Ribonuclease H2 subunit A (RNH201), Saccharomyces cerevisiae

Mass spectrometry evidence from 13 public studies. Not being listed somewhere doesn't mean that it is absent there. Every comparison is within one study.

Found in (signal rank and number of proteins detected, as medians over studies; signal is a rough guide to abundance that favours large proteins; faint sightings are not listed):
  cultured cells; #2200 of 4100 (9 studies, middle half 2100 to 2500)

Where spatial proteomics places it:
  nucleus; yeast cells

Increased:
  whole cells of Saccharomyces cerevisiae strain BY4741; oleate vs glucose as carbon source: quantified only in oleate (n=4)

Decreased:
  wild-type Saccharomyces cerevisiae cells grown in SCD medium; tunicamycin (4 h) vs untreated: 3.3x (n=4)
  wild-type Saccharomyces cerevisiae cells grown in SCD medium; rpn4 deletion vs wild type, both untreated: 1.7x (n=4)
  wild-type Saccharomyces cerevisiae cells grown in SCD medium; tunicamycin (4 h) vs untreated, in rpn4 deletion cells: quantified only in rpn4 untreated (n=4)
  Saccharomyces cerevisiae BY4741 cells; 2 h glycerol at 37°C vs glucose, wild type: 1.6x (n=4)

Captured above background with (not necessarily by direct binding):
  anti-FLAG pull-downs from Saccharomyces cerevisiae cells; FLAG-tagged Jlp2 pull-down vs HA-tagged Jlp2 control: 50x (n=4)